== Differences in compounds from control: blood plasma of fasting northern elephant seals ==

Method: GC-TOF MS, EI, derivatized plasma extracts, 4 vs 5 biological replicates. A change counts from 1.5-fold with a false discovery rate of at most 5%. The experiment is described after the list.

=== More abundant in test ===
Molecule	Factor	q
Cystathionine	3.8x	0.001
N6,N6,N6-Trimethyllysine	3x	0.04
Indole-3-lactic acid	2.9x	0.0006
Threonic acid	2.5x	0.02
Erythritol	2.4x	0.001
Isothreonic acid	2.1x	0.001
beta-Alanine	2.1x	0.01
Xylitol	2x	0.005
Putrescine	2x	0.03
Hexuronic acid	1.9x	0.03
Asparagine	1.9x	0.03
Tryptophan	1.8x	0.005
Xylose	1.7x	0.007

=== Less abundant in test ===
Metabolite	Factor	q
3-Hydroxybutyric acid	34x	9e-06
Elaidic acid or Oleic acid	13x	2e-05
Linoleic acid	7.3x	0.0003
Isoheptadecanoic acid	3.7x	0.001
Arachidonic acid	3.7x	0.02
Myristic acid	3.5x	0.001
Acetoacetic acid	2.9x	0.008
3-Phosphoglyceric acid	2.7x	0.01
Heptadecanoic acid	2.7x	0.0006
Isoleucine	2.4x	0.0008
Palmitic acid	2x	0.001
N-Methylalanine	1.8x	0.03

The comparison: 60 min vs 0 min of insulin infusion, late fasting. Northern elephant seals late in a prolonged fast were infused with insulin, and plasma taken 60 minutes later was compared with the pre-infusion sample. The study asks whether heavier reliance on fat late in the fast underlies the insulin-resistant-like state these animals develop. Insulin normally restrains lipolysis and ketogenesis.

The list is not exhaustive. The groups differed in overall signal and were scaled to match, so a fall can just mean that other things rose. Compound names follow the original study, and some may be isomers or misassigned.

3-Hydroxybutyric acid and acetoacetic acid fall steeply, alongside free fatty acids including oleic or elaidic, linoleic, arachidonic, myristic and palmitic acids. Together these show insulin suppressing fat mobilization and ketone production. Several amino-acid-related metabolites, such as cystathionine, trimethyllysine and indole-3-lactic acid, rise.